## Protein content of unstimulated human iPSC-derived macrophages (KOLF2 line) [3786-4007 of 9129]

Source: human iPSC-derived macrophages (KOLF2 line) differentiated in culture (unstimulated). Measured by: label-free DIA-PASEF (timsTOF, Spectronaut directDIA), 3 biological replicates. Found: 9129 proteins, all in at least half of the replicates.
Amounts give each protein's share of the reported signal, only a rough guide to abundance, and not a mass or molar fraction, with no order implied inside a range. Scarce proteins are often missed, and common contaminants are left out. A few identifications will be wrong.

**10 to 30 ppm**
Gene	Accession
AAMDC	Q9H7C9
ABCF2	Q9UG63
ABHD14B	Q96IU4
ACOT11	Q8WXI4
AGO2	Q9UKV8
AHCTF1	Q8WYP5
AP3B2	Q13367
ARF6	P62330
ARFGAP3	Q9NP61
ARL15	Q9NXU5
ARL6IP6	Q8N6S5
ARPP19	P56211
ATL2	Q8NHH9
B4GALT1	P15291
B4GALT5	O43286
BACC1	Q8IXM2
BACH1	O14867
BCL7B	Q9BQE9
BORCS8	Q96FH0
BRD4	O60885
C2	P06681
CABLES1	Q8TDN4
CAMK1	Q14012
CAPN7	Q9Y6W3
CASP4	P49662
CCDC9	Q9Y3X0
CD99	P14209
CDCP1	Q9H5V8
CERT1	Q9Y5P4
CGGBP1	Q9UFW8
CHMP2B	Q9UQN3
CIAO2A	Q9H5X1
CINP	Q9BW66
CLIP2	Q9UDT6
CLN8	Q9UBY8
CLYBL	Q8N0X4
CNN1	P51911
CNOT11	Q9UKZ1
CRYZL1	O95825
CSF1	P09603
CYB5R4	Q7L1T6
DDHD1	Q8NEL9
DDX47	Q9H0S4
DDX50	Q9BQ39
DENND1C	Q8IV53
DLC1	Q96QB1
DNAH5	Q8TE73
DR1	Q01658
EDF1	O60869
ERCC2	P18074
ERCC3	P19447
EXOC8	Q8IYI6
G6PC3	Q9BUM1
GABARAPL1	Q9H0R8
GCC1	Q96CN9
GCHFR	P30047
GID8	Q9NWU2
GNA15	P30679
GORASP1	Q9BQQ3
GPAA1	O43292
GPR137B	O60478
GRK2	P25098
HAX1	O00165
HELZ	P42694
HERC5	Q9UII4
HSF1	Q00613
IFIT2	P09913
IL21R	Q9HBE5
INTS9	Q9NV88
IPO13	O94829
IRF9	Q00978
ISCA2	Q86U28
ITCH	Q96J02
KDELR1	P24390
KIFBP	Q96EK5
KIN	O60870
KRAS	P01116
KRI1	Q8N9T8
LAMB1	P07942
LARP1	Q6PKG0
LHPP	Q9H008
LRRC8D	Q7L1W4
LY86	O95711
LYVE1	Q9Y5Y7
MAEA	Q7L5Y9
MAK16	Q9BXY0
MBD2	Q9UBB5
MBLAC2	Q68D91
ME3	Q16798
MEPCE	Q7L2J0
MGME1	Q9BQP7
MIOS	Q9NXC5
MLH1	P40692
MLST8	Q9BVC4
MRPL3	P09001
MRPL30	Q8TCC3
MRPL52	Q86TS9
MRPS12	O15235
MRPS21	P82921
MTHFR	P42898
MTMR10	Q9NXD2
MTMR9	Q96QG7
MYL9	P24844
NAA25	Q14CX7
NAA40	Q86UY6
NABP1	Q96AH0
NADK	O95544
NAE1	Q13564
NBAS	A2RRP1
NCOA3	Q9Y6Q9
NCOR2	Q9Y618
NEK7	Q8TDX7
NEK9	Q8TD19
NENF	Q9UMX5
NIF3L1	Q9GZT8
NIP7	Q9Y221
NOP9	Q86U38
NRM	Q8IXM6
NUBPL	Q8TB37
OLFML3	Q9NRN5
ORAI1	Q96D31
ORC2	Q13416
ORMDL1	Q9P0S3
OS9	Q13438
OTUD6B	Q8N6M0
OXR1	Q8N573
PAG1	Q9NWQ8
PAK4	O96013
PCBD2	Q9H0N5
PCOLCE	Q15113
PDIA5	Q14554
PIGT	Q969N2
PIGU	Q9H490
PIP5K1C	O60331
PLBD1	Q6P4A8
PLCG1	P19174
PMP2	P02689
PNN	Q9H307
PNPLA4	P41247
POLR2F	P61218
PPFIBP2	Q8ND30
PRIM2	P49643
PRKCE	Q02156
PRXL2A	Q9BRX8
QPCTL	Q9NXS2
RAB13	P51153
RAI14	Q9P0K7
RB1	P06400
RBM17	Q96I25
RBM42	Q9BTD8
RBM5	P52756
RCL1	Q9Y2P8
REEP3	Q6NUK4
RELB	Q01201
RETREG3	Q86VR2
RFLNB	Q8N5W9
RFX1	P22670
RNF130	Q86XS8
RNF31	Q96EP0
RUNX1	Q01196
SAMD4B	Q5PRF9
SCRN2	Q96FV2
SETD7	Q8WTS6
SH3GLB2	Q9NR46
SHMT1	P34896
SHTN1	A0MZ66
SIPA1L1	O43166
SLC35B3	Q9H1N7
SLC46A1	Q96NT5
SMARCA1	P28370
SMARCD2	Q92925
SMG8	Q8ND04
SNRNP27	Q8WVK2
SNRPE	P62304
SOS1	Q07889
SREBF2	Q12772
SSH3	Q8TE77
STK10	O94804
STK38	Q15208
SUB1	P53999
SUFU	Q9UMX1
SYNM	O15061
TAF4	O00268
TAOK3	Q9H2K8
TARS2	Q9BW92
TBCEL	Q5QJ74
TEC	P42680
TES	Q9UGI8
TFIP11	Q9UBB9
TGFB1I1	O43294
TGFBR1	P36897
TMCO1	Q9UM00
TMEM132B	Q14DG7
TMEM147	Q9BVK8
TMEM41A	Q96HV5
TMX2	Q9Y320
TPBG	Q13641
TPCN1	Q9ULQ1
TRAPPC13	A5PLN9
TREM2	Q9NZC2
TRIM27	P14373
TRIM38	O00635
TRIO	O75962
TSKU	Q8WUA8
TUBB3	Q13509
TUBGCP2	Q9BSJ2
UBA2	Q9UBT2
UBE2K	P61086
UBL4A	P11441
USF2	Q15853
UTP15	Q8TED0
VPS26B	Q4G0F5
VPS39	Q96JC1
VPS50	Q96JG6
VWF	P04275
WDFY2	Q96P53
WDR6	Q9NNW5
ZBTB7A	O95365
ZFTRAF1	P0DTL6
ZHX3	Q9H4I2
ZNG1F	Q4V339
ZNHIT2	Q9UHR6